== LMNA (Lamin A/C), Oryctolagus cuniculus [G1SYD6] ==

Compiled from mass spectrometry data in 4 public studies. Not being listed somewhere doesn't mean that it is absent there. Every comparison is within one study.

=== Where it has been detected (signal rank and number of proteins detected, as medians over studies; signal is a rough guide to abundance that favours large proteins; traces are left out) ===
- heart left ventricle [rank 100 of 4300 (1 study)]
- liver [rank 380 of 800 (2 studies, 370 to 390)]

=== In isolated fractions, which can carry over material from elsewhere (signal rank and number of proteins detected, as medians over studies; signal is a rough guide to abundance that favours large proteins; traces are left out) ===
- brain, extracellular vesicles [rank 150 of 1600 (1 study)]